Tc00.1047053503597.10, Homoserine kinase, putative, Trypanosoma cruzi

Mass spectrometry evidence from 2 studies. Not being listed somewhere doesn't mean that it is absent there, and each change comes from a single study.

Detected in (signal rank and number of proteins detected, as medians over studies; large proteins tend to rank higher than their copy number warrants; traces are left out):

- cultured cells | no. 360 of 1900 (1 study)
- cultured cells | no. 730 of 1900 (1 study)
- epimastigotes | no. 1700 of 7500 (1 study)
- trypomastigotes | no. 1400 of 3400 (1 study)
- amastigotes | no. 2600 of 4700 (1 study)

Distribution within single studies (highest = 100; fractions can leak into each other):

- trypomastigotes 100, epimastigotes 44, amastigotes 23